TG 18:1_18:2_19:1

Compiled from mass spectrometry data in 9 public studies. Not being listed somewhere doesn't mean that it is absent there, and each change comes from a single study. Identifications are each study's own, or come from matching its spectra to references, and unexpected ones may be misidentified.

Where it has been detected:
- blood plasma (Mus musculus)  2 studies
- heart (Mus musculus)  2 studies
- liver (Homo sapiens)  1 study
- blood plasma (Homo sapiens)  1 study
- blood serum (Homo sapiens)  1 study
- ear skin (Mus musculus)  1 study
- liver (Mus musculus)  1 study

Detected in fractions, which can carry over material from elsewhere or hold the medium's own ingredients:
- heart, mitochondria (Mus musculus)  1 study
- skeletal muscle, mitochondria (Mus musculus)  1 study
- blood plasma, lipoprotein fractions (Mus musculus)  1 study

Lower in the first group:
- ear skin of mice at 10 weeks of age | Spade vs wild type at 10 weeks | 4× (n=3)